Protein content of longissimus dorsi muscle from newborn small-body Lijiang pigs (1 to 460 of 5065)

Lijiang pigs, a Chinese indigenous breed, occur naturally as a large, fast-growing type and a small, slow-growing type. This sample is longissimus dorsi muscle from small-body piglets at birth (0 months), when skeletal muscle is still maturing and fibre types are not yet fully specified.

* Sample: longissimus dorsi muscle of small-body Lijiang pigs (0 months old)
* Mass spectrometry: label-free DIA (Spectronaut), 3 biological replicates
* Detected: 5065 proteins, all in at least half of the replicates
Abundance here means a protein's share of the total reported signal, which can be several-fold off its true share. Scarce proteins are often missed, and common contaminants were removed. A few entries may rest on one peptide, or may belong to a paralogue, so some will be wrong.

* ACTC1 actin alpha cardiac muscle 1; 2.9%
* ENSSSCP00000017116.5 myosin light chain 1; 2.3%
* ENSSSCP00000075567.1 tropomyosin 3; 2%
* MYH1 myosin heavy chain 1; 1.9%
* MYL11 myosin light chain 11; 1.5%
* ENSSSCP00000067521.1; 1.5%
* DES Desmin; 1.3%
* ENSSSCP00000008517.2; 1.3%
* MYH7 Myosin-7; 1.1%
* H1-3 H1.3 linker histone, cluster member; 1.1%
* ENSSSCP00000019078.3; 1.1%
* MYH8 myosin heavy chain 8; 1.1%
* MYL2 myosin light chain 2; 1.1%
* ATP5F1A ATP synthase F(1) complex subunit alpha, mitochondrial; 0.98%
* COL1A2 collagen type I alpha 2 chain; 0.96%
* ACTN2 actinin alpha 2; 0.93%
* TPM1 tropomyosin 1; 0.87%
* ENSSSCP00000005884.2; 0.87%
* SLC25A5 solute carrier family 25 member 5; 0.81%
* P62802 Histone H4; 0.8%
* VIM Vimentin; 0.79%
* MYL3 myosin light chain 3; 0.79%
* COL1A1 collagen type I alpha 1 chain; 0.79%
* MYBPC1 myosin binding protein C1; 0.74%
* H2AC20 H2A clustered histone 20; 0.73%
* CKM creatine kinase, M-type; 0.73%
* GAPDH glyceraldehyde-3-phosphate dehydrogenase; 0.73%
* ENSSSCP00000028820.2; 0.66%
* COX4I1 cytochrome c oxidase subunit 4I1; 0.56%
* ENSSSCP00000039377.2 AHNAK nucleoprotein; 0.5%
* ATP2A1 ATPase sarcoplasmic/endoplasmic reticulum Ca2+ transporting 1; 0.48%
* YWHAB tyrosine 3-monooxygenase/tryptophan 5-monooxygenase activation protein beta; 0.47%
* FHL1 four and a half LIM domains 1; 0.46%
* TNNI1 troponin I1, slow skeletal type; 0.45%
* MDH2 malate dehydrogenase 2; 0.45%
* HSPB1 heat shock protein family B (small) member 1; 0.41%
* ALDOA aldolase, fructose-bisphosphate A; 0.41%
* APOBEC2 apolipoprotein B mRNA editing enzyme catalytic subunit 2; 0.41%
* MYL4 Myosin light chain 4; 0.4%
* TNNT3 troponin T3, fast skeletal type; 0.39%
* OGN osteoglycin; 0.39%
* ENO1 enolase 1; 0.38%
* ACTB Actin, cytoplasmic 1; 0.37%
* TNNI2 troponin I2, fast skeletal type; 0.37%
* SLC25A4 solute carrier family 25 member 4; 0.36%
* TNNC2 troponin C2, fast skeletal type; 0.36%
* ENSSSCP00000010514.2; 0.34%
* MDH1 Malate dehydrogenase, cytoplasmic; 0.34%
* ACO2 aconitase 2; 0.33%
* MYL6B myosin light chain 6B; 0.33%
* ACTBL2 actin beta like 2; 0.32%
* PKM pyruvate kinase M1/2; 0.32%
* EEF1A2 eukaryotic translation elongation factor 1 alpha 2; 0.3%
* COX5B Cytochrome c oxidase subunit 5B, mitochondrial; 0.3%
* ACTA1 Actin, alpha skeletal muscle; 0.29%
* ENSSSCP00000052902.2 LIM domain binding 3; 0.29%
* FLNC filamin C; 0.28%
* GOT2 glutamic-oxaloacetic transaminase 2; 0.28%
* SRL sarcalumenin; 0.28%
* PGK1 phosphoglycerate kinase 1; 0.28%
* IDH2 isocitrate dehydrogenase (NADP(+)) 2; 0.27%
* LDHB L-lactate dehydrogenase B chain; 0.26%
* HSPA8 heat shock protein family A (Hsp70) member 8; 0.25%
* CA3 Carbonic anhydrase 3; 0.25%
* COL14A1 collagen type XIV alpha 1 chain; 0.25%
* AK1 Adenylate kinase isoenzyme 1; 0.24%
* RPS27A ribosomal protein S27a; 0.24%
* PGAM2 phosphoglycerate mutase 2; 0.23%
* H3-3A Histone H3.3; 0.23%
* COL6A2 collagen type VI alpha 2 chain; 0.23%
* ENO3 enolase 3; 0.23%
* PYGM glycogen phosphorylase, muscle associated; 0.23%
* CASQ2 calsequestrin 2; 0.22%
* CYCS Cytochrome c; 0.22%
* MPZ myelin protein zero; 0.22%
* AHSG alpha 2-HS glycoprotein; 0.21%
* ETFA electron transfer flavoprotein subunit alpha; 0.21%
* FABP3 Fatty acid-binding protein, heart; 0.2%
* LMNA lamin A/C; 0.2%
* TNNT1 troponin T1, slow skeletal type; 0.2%
* ENSSSCP00000042503.2 prothymosin alpha; 0.2%
* VDAC2 Non-selective voltage-gated ion channel VDAC2; 0.2%
* HSPB6 heat shock protein family B (small) member 6; 0.2%
* ATP5F1D ATP synthase F1 subunit delta; 0.19%
* SLC25A3 solute carrier family 25 member 3; 0.19%
* VDAC1 Non-selective voltage-gated ion channel VDAC1; 0.19%
* MYH13 myosin heavy chain 13; 0.19%
* TPI1 triosephosphate isomerase 1; 0.19%
* MYOT myotilin; 0.19%
* HSP90AA1 heat shock protein 90 alpha family class A member 1; 0.19%
* NEB nebulin; 0.19%
* CALM2 calmodulin 2; 0.19%
* ATP2A2 Sarcoplasmic/endoplasmic reticulum calcium ATPase 2; 0.18%
* MYOM2 myomesin 2; 0.18%
* COL12A1 collagen type XII alpha 1 chain; 0.17%
* SLC25A6 solute carrier family 25 member 6; 0.17%
* CFL2 Cofilin-2; 0.17%
* ANXA6 annexin A6; 0.17%
* PRDX3 peroxiredoxin 3; 0.16%
* PLIN4 perilipin 4; 0.16%
* BIN1 bridging integrator 1; 0.16%
* VDAC3 voltage dependent anion channel 3; 0.16%
* CRYAB Alpha-crystallin B chain; 0.16%
* PDLIM5 PDZ and LIM domain 5; 0.16%
* COL6A3 collagen type VI alpha 3 chain; 0.16%
* MYOM1 myomesin 1; 0.16%
* KLHL41 kelch like family member 41; 0.16%
* ENSSSCP00000065907.1; 0.16%
* COL6A1 collagen type VI alpha 1 chain; 0.15%
* TNNC1 Troponin C, slow skeletal and cardiac muscles; 0.15%
* MYH7B myosin heavy chain 7B; 0.15%
* CFL1 Cofilin-1; 0.15%
* PPIA Peptidyl-prolyl cis-trans isomerase A; 0.15%
* ENSSSCP00000079934.1; 0.14%
* ENSSSCP00000045653.2; 0.14%
* TUBA1B Tubulin alpha-1B chain; 0.14%
* AKR1B1 aldo-keto reductase family 1 member B; 0.14%
* LDHA L-lactate dehydrogenase A chain; 0.14%
* PPIE peptidylprolyl isomerase E; 0.14%
* MYH6 myosin heavy chain 6; 0.14%
* OBSCN obscurin, cytoskeletal calmodulin and titin-interacting RhoGEF; 0.14%
* ENSSSCP00000078826.1; 0.14%
* GOT1 Aspartate aminotransferase, cytoplasmic; 0.14%
* DCN decorin; 0.14%
* HSPD1 heat shock protein family D (Hsp60) member 1; 0.14%
* ENSSSCP00000074600.1; 0.14%
* LMCD1 LIM and cysteine rich domains 1; 0.14%
* ACADL Long-chain specific acyl-CoA dehydrogenase, mitochondrial; 0.14%
* KERA keratocan; 0.14%
* YWHAE tyrosine 3-monooxygenase/tryptophan 5-monooxygenase activation protein epsilon; 0.14%
* PLEC plectin; 0.13%
* ENSSSCP00000077049.1; 0.13%
* LGALS1 galectin 1; 0.13%
* FMOD fibromodulin; 0.13%
* PIAS2 protein inhibitor of activated STAT 2; 0.13%
* PDHA1 pyruvate dehydrogenase E1 subunit alpha 1; 0.13%
* LUM lumican; 0.13%
* ATP5F1C ATP synthase F1 subunit gamma; 0.13%
* UQCRC1 ubiquinol-cytochrome c reductase core protein 1; 0.13%
* PFKM phosphofructokinase, muscle; 0.13%
* HSPE1;pep; 0.13%
* TUBA4A tubulin alpha 4a; 0.13%
* TUFM Tu translation elongation factor, mitochondrial; 0.13%
* ATP5PB ATP synthase peripheral stalk-membrane subunit b; 0.12%
* CKMT2 creatine kinase, mitochondrial 2; 0.12%
* HNRNPA2B1 heterogeneous nuclear ribonucleoprotein A2/B1; 0.12%
* AGL amylo-alpha-1, 6-glucosidase, 4-alpha-glucanotransferase; 0.12%
* GPD1 glycerol-3-phosphate dehydrogenase 1; 0.12%
* ENSSSCP00000067235.1; 0.12%
* ENSSSCP00000002691.4; 0.11%
* HADHB hydroxyacyl-CoA dehydrogenase trifunctional multienzyme complex subunit beta; 0.11%
* CS Citrate synthase, mitochondrial; 0.11%
* ENSSSCP00000017179.4; 0.11%
* ENSSSCP00000059047.1; 0.11%
* PDLIM3 PDZ and LIM domain 3; 0.11%
* CHD8 chromodomain helicase DNA binding protein 8; 0.11%
* TRIM72 tripartite motif containing 72; 0.11%
* ENSSSCP00000038299.1; 0.11%
* DLD dihydrolipoamide dehydrogenase; 0.11%
* ATP5ME ATP synthase F(0) complex subunit e, mitochondrial; 0.11%
* TUBB4B tubulin beta 4B class IVb; 0.11%
* ENSSSCP00000051152.2; 0.11%
* NME2 Nucleoside diphosphate kinase B; 0.1%
* PARK7 Parkinsonism associated deglycase; 0.1%
* ETFB Electron transfer flavoprotein subunit beta; 0.1%
* COX7C Cytochrome c oxidase subunit 7C, mitochondrial; 0.1%
* HADHA Trifunctional enzyme subunit alpha, mitochondrial; 0.1%
* ATP5MF ATP synthase F(0) complex subunit f, mitochondrial; 0.1%
* ENSSSCP00000058104.2; 0.1%
* CASQ1 calsequestrin 1; 0.1%
* ENSSSCP00000039776.3; 0.1%
* APOA1 apolipoprotein A1; 0.1%
* MYOZ1 Myozenin-1; 0.099%
* DLAT dihydrolipoamide S-acetyltransferase; 0.099%
* SDHB succinate dehydrogenase complex iron sulfur subunit B; 0.099%
* ACADM Medium-chain specific acyl-CoA dehydrogenase, mitochondrial; 0.098%
* SPTBN1 spectrin beta, non-erythrocytic 1; 0.098%
* CSRP3 cysteine and glycine rich protein 3; 0.097%
* GAPDH Glyceraldehyde-3-phosphate dehydrogenase; 0.097%
* PAEP Beta-lactoglobulin-1A/1C; 0.096%
* ENSSSCP00000039905.1; 0.096%
* ACAT1 acetyl-CoA acetyltransferase 1; 0.095%
* RTN4 reticulon 4; 0.095%
* ENSSSCP00000035393.2; 0.095%
* ATP5PF ATP synthase peripheral stalk subunit F6; 0.094%
* UQCRFS1 ubiquinol-cytochrome c reductase, Rieske iron-sulfur polypeptide 1; 0.094%
* MYH3 myosin heavy chain 3; 0.093%
* EFTUD2 elongation factor Tu GTP binding domain containing 2; 0.092%
* ABCB6 ATP binding cassette subfamily B member 6 (Langereis blood group); 0.092%
* HSPA9 heat shock protein family A (Hsp70) member 9; 0.091%
* ENSSSCP00000031221.1; 0.091%
* COX2 mitochondrially encoded cytochrome c oxidase II; 0.091%
* SUCLA2 succinate-CoA ligase ADP-forming subunit beta; 0.09%
* VCP valosin containing protein; 0.089%
* ENSSSCP00000051507.2 synemin; 0.088%
* SOD2 superoxide dismutase 2; 0.088%
* PRDX6 Peroxiredoxin-6; 0.088%
* HSPA1B Heat shock 70 kDa protein 1B; 0.085%
* HSDL2 hydroxysteroid dehydrogenase like 2; 0.085%
* DLST dihydrolipoamide S-succinyltransferase; 0.085%
* CYC1 cytochrome c1; 0.084%
* HNRNPK heteroous nuclear ribonucleoprotein K; 0.084%
* CAPZB capping actin protein of muscle Z-line subunit beta; 0.084%
* PDHB pyruvate dehydrogenase E1 subunit beta; 0.083%
* CAVIN1 caveolae associated protein 1; 0.083%
* ENSSSCP00000035689.2; 0.083%
* UQCRB ubiquinol-cytochrome c reductase binding protein; 0.082%
* TF transferrin; 0.082%
* ENSSSCP00000080390.1; 0.082%
* UQCRC2 ubiquinol-cytochrome c reductase core protein 2; 0.081%
* ENSSSCP00000002692.3; 0.081%
* NDUFS1 NADH:ubiquinone oxidoreductase core subunit S1; 0.08%
* COX5A cytochrome c oxidase subunit 5A; 0.079%
* IDH3A isocitrate dehydrogenase (NAD(+)) 3 catalytic subunit alpha; 0.078%
* ENSSSCP00000018967.3; 0.078%
* NDUFV2 NADH:ubiquinone oxidoreductase core subunit V2; 0.078%
* ENSSSCP00000006564.3 fatty acid binding protein 5; 0.077%
* ENSSSCP00000045834.1 laminin subunit alpha 2; 0.076%
* NDUFA4 NDUFA4 mitochondrial complex associated; 0.076%
* SLC25A11 solute carrier family 25 member 11; 0.074%
* TCAP titin-cap; 0.074%
* ERH ERH mRNA splicing and mitosis factor; 0.073%
* EEF2 eukaryotic translation elongation factor 2; 0.073%
* ACTG1 actin gamma 1; 0.072%
* ENSSSCP00000050879.2; 0.072%
* NID2 nidogen 2; 0.072%
* OGDH oxoglutarate dehydrogenase; 0.072%
* FBN1 fibrillin 1; 0.072%
* RTN2 reticulon 2; 0.072%
* GPI Glucose-6-phosphate isomerase; 0.071%
* NDUFAB1 NADH:ubiquinone oxidoreductase subunit AB1; 0.071%
* EFCAB7 phosphoglucomutase 1; 0.071%
* SDHA Succinate dehydrogenase [ubiquinone] flavoprotein subunit, mitochondrial; 0.071%
* COX6C cytochrome c oxidase subunit 6C; 0.071%
* ADSS1 adenylosuccinate synthase 1; 0.068%
* NCL nucleolin; 0.068%
* ENSSSCP00000079403.1; 0.067%
* COX7A1 Cytochrome c oxidase subunit 7A1, mitochondrial; 0.067%
* LAMC1 laminin subunit gamma 1; 0.067%
* ATP1A2 Sodium/potassium-transporting ATPase subunit alpha-2; 0.067%
* COX7A2 cytochrome c oxidase subunit 7A2; 0.067%
* ENSSSCP00000004218.2; 0.066%
* ENSSSCP00000031752.2; 0.066%
* ATP5PO; 0.065%
* TUBB Tubulin beta chain; 0.065%
* HADH Hydroxyacyl-coenzyme A dehydrogenase, mitochondrial; 0.064%
* MYOM3 myomesin 3; 0.064%
* ENSSSCP00000013652.3; 0.062%
* CAPZA2 F-actin-capping protein subunit alpha-2; 0.062%
* ART3 ADP-ribosyltransferase 3 (inactive); 0.062%
* ARHGDIA Rho GDP dissociation inhibitor alpha; 0.062%
* PDIA3 protein disulfide isomerase family A member 3; 0.062%
* EPB41L2 erythrocyte membrane protein band 4.1 like 2; 0.061%
* LMNB1 lamin B1; 0.061%
* PRDX2 peroxiredoxin 2; 0.061%
* NDUFS3 NADH:ubiquinone oxidoreductase core subunit S3; 0.061%
* RAP1B RAP1B, member of RAS oncogene family; 0.06%
* ACTN3 actinin alpha 3; 0.06%
* WDR1 WD repeat domain 1; 0.06%
* YWHAZ tyrosine 3-monooxygenase/tryptophan 5-monooxygenase activation protein zeta; 0.06%
* UGP2 UDP-glucose pyrophosphorylase 2; 0.06%
* HSP90AB1 heat shock protein 90 alpha family class B member 1; 0.059%
* ENSSSCP00000009586.3; 0.059%
* NNT nicotinamide nucleotide transhydrogenase; 0.059%
* ENSSSCP00000041267.1 nipsnap homolog 2; 0.059%
* CAVIN4 caveolae associated protein 4; 0.059%
* ENSSSCP00000036255.1 adipogenesis associated Mth938 domain containing; 0.059%
* ANXA2 annexin A2; 0.058%
* NID1 nidogen 1; 0.058%
* NDUFA13; 0.058%
* ENSSSCP00000049307.1; 0.058%
* VCL Vinculin; 0.058%
* RPS3 ribosomal protein S3; 0.057%
* PDLIM3 PDZ and LIM domain protein 3; 0.057%
* RAN RAN, member RAS onco family; 0.057%
* MAP4 microtubule associated protein 4; 0.056%
* MYLK2 myosin light chain kinase 2; 0.056%
* ENSSSCP00000081261.1; 0.056%
* PCBP1 poly(rC) binding protein 1; 0.056%
* RPSA Small ribosomal subunit protein uS2; 0.056%
* MYOZ2 myozenin 2; 0.056%
* CCT4 chaperonin containing TCP1 subunit 4; 0.055%
* H1-0 H1.0 linker histone; 0.055%
* PACSIN3 protein kinase C and casein kinase substrate in neurons 3; 0.055%
* HSPA5 heat shock protein family A (Hsp70) member 5; 0.055%
* HINT1 histidine triad nucleotide binding protein 1; 0.055%
* NDUFB11 NADH:ubiquinone oxidoreductase subunit B11; 0.054%
* MYO6 myosin VI; 0.054%
* SLC25A12 solute carrier family 25 member 12; 0.054%
* PGP phosphoglycolate phosphatase; 0.054%
* NDRG2 NDRG family member 2; 0.054%
* CAV1 caveolin 1; 0.054%
* PHB1 prohibitin 1; 0.054%
* RYR1 ryanodine receptor 1; 0.053%
* SPTAN1 spectrin alpha, non-erythrocytic 1; 0.053%
* MYL12A myosin light chain 12A; 0.053%
* EEF1D eukaryotic translation elongation factor 1 delta; 0.053%
* LMNB2 lamin B2; 0.052%
* ENSSSCP00000069294.1; 0.052%
* ACSL1 acyl-CoA synthetase long chain family member 1; 0.052%
* TPM4 Tropomyosin alpha-4 chain; 0.051%
* MYBPC2 myosin binding protein C2; 0.051%
* NDUFV1 NADH:ubiquinone oxidoreductase core subunit V1; 0.051%
* DECR1 2,4-dienoyl-CoA reductase 1; 0.051%
* ENSSSCP00000002548.3; 0.051%
* NDUFS2 NADH:ubiquinone oxidoreductase core subunit S2; 0.05%
* MYL6 myosin light chain 6; 0.05%
* ENSSSCP00000013894.4 eukaryotic translation elongation factor 1 gamma; 0.05%
* IMMT inner membrane mitochondrial protein; 0.05%
* BRF2 BRF2 RNA polymerase III transcription initiation factor subunit; 0.049%
* PCBP2 poly(rC) binding protein 2; 0.049%
* RAB7A RAB7A, member RAS onco family; 0.049%
* FH Fumarate hydratase, mitochondrial; 0.048%
* GYS1 glycogen synthase 1; 0.048%
* ECH1 enoyl-CoA hydratase 1; 0.048%
* ENSSSCP00000040902.1; 0.047%
* RAB11A Ras-related protein Rab-11A; 0.047%
* HSP90B1 heat shock protein 90 beta family member 1; 0.046%
* SERPINA1; 0.046%
* PRDX1 peroxiredoxin 1; 0.046%
* ENSSSCP00000071705.2; 0.046%
* GLUD1; 0.046%
* RPLP0 Large ribosomal subunit protein uL10; 0.045%
* GDI2 GDP dissociation inhibitor 2; 0.045%
* SERPINH1 serpin family H member 1; 0.045%
* ECI1 enoyl-CoA delta isomerase 1; 0.045%
* FSCN1 fascin actin-bundling protein 1; 0.045%
* NDUFA10 NADH:ubiquinone oxidoreductase subunit A10; 0.045%
* ASPN asporin; 0.044%
* ENSSSCP00000078713.1; 0.044%
* ENSSSCP00000034253.2; 0.044%
* TUBB2A tubulin beta 2A class IIa; 0.044%
* NDUFB10 NADH:ubiquinone oxidoreductase subunit B10; 0.044%
* ENSSSCP00000014877.3 ADP ribosylation factor 1; 0.044%
* GLRX Glutaredoxin-1; 0.044%
* SLMAP sarcolemma associated protein; 0.044%
* ACAA2 acetyl-CoA acyltransferase 2; 0.043%
* PRELP proline and arginine rich end leucine rich repeat protein; 0.043%
* SPAG9 sperm associated antigen 9; 0.043%
* PDLIM7 PDZ and LIM domain 7; 0.043%
* COQ8A coenzyme Q8A; 0.043%
* DAPK1 death associated protein kinase 1; 0.043%
* ENSSSCP00000008758.6; 0.043%
* FBLN5 fibulin 5; 0.043%
* ENSSSCP00000056721.2; 0.043%
* ANXA5 annexin A5; 0.043%
* GSN gelsolin; 0.043%
* RPS6KA3 ribosomal protein S6 kinase A3; 0.042%
* NDUFA9 NADH:ubiquinone oxidoreductase subunit A9; 0.042%
* PHB2 prohibitin 2; 0.042%
* NDUFB8 NADH:ubiquinone oxidoreductase subunit B8; 0.042%
* ACADVL acyl-CoA dehydrogenase very long chain; 0.042%
* FABP4 Fatty acid-binding protein, adipocyte; 0.042%
* NDUFC2 NADH:ubiquinone oxidoreductase subunit C2; 0.042%
* PREX2 phosphatidylinositol-3,4,5-trisphosphate dependent Rac exchange factor 2; 0.042%
* ACTN4 actinin alpha 4; 0.041%
* LAMB1 laminin subunit beta 1; 0.041%
* NDUFB5 NADH:ubiquinone oxidoreductase subunit B5; 0.041%
* RAD23B RAD23 homolog B, nucleotide excision repair protein; 0.041%
* HNRNPU heterogeneous nuclear ribonucleoprotein U; 0.041%
* PCMT1 protein-L-isoaspartate (D-aspartate) O-methyltransferase; 0.04%
* OXCT1 Succinyl-CoA:3-ketoacid coenzyme A transferase 1, mitochondrial; 0.04%
* CCT2 chaperonin containing TCP1 subunit 2; 0.04%
* SMPX small muscle protein X-linked; 0.04%
* CCT8 chaperonin containing TCP1 subunit 8; 0.04%
* HNRNPA1 heteroous nuclear ribonucleoprotein A1; 0.04%
* ST13 ST13 Hsp70 interacting protein; 0.04%
* SYNPO2L synaptopodin 2 like; 0.04%
* ENSSSCP00000016332.5; 0.04%
* ETFDH electron transfer flavoprotein dehydrogenase; 0.039%
* DBI Acyl-CoA-binding protein; 0.039%
* RAD23A RAD23 homolog A, nucleotide excision repair protein; 0.039%
* TMOD4 tropomodulin 4; 0.039%
* PCOLCE procollagen C-endopeptidase enhancer; 0.038%
* RACK1 Small ribosomal subunit protein RACK1; 0.038%
* HIBADH 3-hydroxyisobutyrate dehydrogenase; 0.038%
* FKBP3 FKBP prolyl isomerase 3; 0.038%
* UBE2V2 ubiquitin conjugating enzyme E2 V2; 0.038%
* STIP1 stress induced phosphoprotein 1; 0.038%
* ECHS1 enoyl-CoA hydratase, short chain 1; 0.038%
* ENSSSCP00000037568.2; 0.037%
* CYB5R3 cytochrome b5 reductase 3; 0.037%
* PPIB peptidylprolyl isomerase B; 0.037%
* ENSSSCP00000029121.3; 0.037%
* ANKRD2 ankyrin repeat domain 2; 0.037%
* EIF4G1 eukaryotic translation initiation factor 4 gamma 1; 0.037%
* ALDOC aldolase, fructose-bisphosphate C; 0.037%
* AIFM1 apoptosis inducing factor mitochondria associated 1; 0.037%
* PLP2; 0.037%
* MACROD1 mono-ADP ribosylhydrolase 1; 0.037%
* ALDH9A1 4-trimethylaminobutyraldehyde dehydrogenase; 0.037%
* CALR Calreticulin; 0.037%
* UQCR10 ubiquinol-cytochrome c reductase, complex III subunit X; 0.036%
* RPS7 ribosomal protein S7; 0.036%
* TMEM109 transmembrane protein 109; 0.036%
* EEF1B Elongation factor 1-beta; 0.036%
* ENSSSCP00000062444.2 basigin; 0.036%
* NDUFA2 NADH:ubiquinone oxidoreductase subunit A2; 0.035%
* RPL4 ribosomal protein L4; 0.035%
* FBN2 fibrillin 2; 0.035%
* KLHL40 kelch like family member 40; 0.035%
* MYOZ3 myozenin 3; 0.035%
* TMSB4 Thymosin beta-4; 0.034%
* RPLP1 ribosomal protein lateral stalk subunit P1; 0.034%
* NRAP nebulin related anchoring protein; 0.034%
* ENSSSCP00000005849.4; 0.034%
* ATP2A3 Sarcoplasmic/endoplasmic reticulum calcium ATPase 3; 0.034%
* USP15 ubiquitin specific peptidase 15; 0.034%
* HSD17B10 hydroxysteroid 17-beta dehydrogenase 10; 0.034%
* DMD dystrophin; 0.034%
* ENSSSCP00000024062.3 glutamine amidotransferase class 1 domain containing 3; 0.034%
* CACNA2D1 calcium voltage-gated channel auxiliary subunit alpha2delta 1; 0.034%
* SYNPO2 synaptopodin 2; 0.034%
* HNRNPD heteroous nuclear ribonucleoprotein D; 0.034%
* ELOB elongin B; 0.034%
* COQ9 coenzyme Q9; 0.033%
* NDUFB6 NADH:ubiquinone oxidoreductase subunit B6; 0.033%
* EHD2 EH domain containing 2; 0.033%
* ASPH aspartate beta-hydroxylase; 0.033%
* ADIPOQ adiponectin, C1Q and collagen domain containing; 0.033%
* ENSSSCP00000035282.3 eukaryotic translation elongation factor 1 alpha 1; 0.033%
* DPYSL2 dihydropyrimidinase like 2; 0.033%
* ENSSSCP00000072351.1; 0.033%
* FHL3 four and a half LIM domains 3; 0.033%
* INA internexin neuronal intermediate filament protein alpha; 0.033%
* GLO1 glyoxalase I; 0.033%
* TAGLN transgelin; 0.033%
* NDUFS4 NADH:ubiquinone oxidoreductase subunit S4; 0.032%
* EIF4A1 eukaryotic translation initiation factor 4A1; 0.032%
* SAR1A Small COPII coat GTPase SAR1A; 0.032%
* VAT1 vesicle amine transport 1; 0.032%
* UGGT1 UDP-glucose glycoprotein glucosyltransferase 1; 0.032%
* TGM2 transglutaminase 2; 0.032%
* VAPA VAMP associated protein A; 0.032%
* ENSSSCP00000029922.3; 0.031%
* ACADS acyl-CoA dehydrogenase short chain; 0.031%
* SUCLG1 succinate-CoA ligase GDP/ADP-forming subunit alpha; 0.031%
* ENSSSCP00000020790.1 ribosomal protein L8; 0.031%
* TPPP3 tubulin polymerization promoting protein family member 3; 0.031%
* PSMA1 proteasome 20S subunit alpha 1; 0.031%
* PSMD3 proteasome 26S subunit, non-ATPase 3; 0.031%
* NDUFA5 NADH:ubiquinone oxidoreductase subunit A5; 0.031%
* MCU mitochondrial calcium uniporter; 0.031%
* UBA1 ubiquitin like modifier activating enzyme 1; 0.031%
* BAG3 BAG cochaperone 3; 0.031%
* ENSSSCP00000038759.3; 0.03%
* USP6NL USP6 N-terminal like; 0.03%
* CALU calumenin; 0.03%
* SH3BGR SH3 domain binding glutamate rich protein; 0.03%
* MSN moesin; 0.03%
* ATP5IF1 ATPase inhibitor, mitochondrial; 0.03%
* ACY1 Aminoacylase-1; 0.03%
* RPL7 ribosomal protein L7; 0.03%
* ENSSSCP00000077160.1; 0.03%
* PBXIP1 PBX homeobox interacting protein 1; 0.03%
* PSMA7 proteasome 20S subunit alpha 7; 0.03%
* CCT3 chaperonin containing TCP1 subunit 3; 0.03%
* MLH1 mutL homolog 1; 0.03%
* RHOC ras homolog family member C; 0.029%
* NKX2-8 NK2 homeobox 8; 0.029%

Cardiac alpha-actin, myosin light chains, tropomyosin and the heavy chains MYH1, MYH7 and the perinatal MYH8 head the list, as expected for immature muscle. Albumin ranks among the top proteins, so blood within the tissue contributes to the list. Type I collagen chains are also abundant.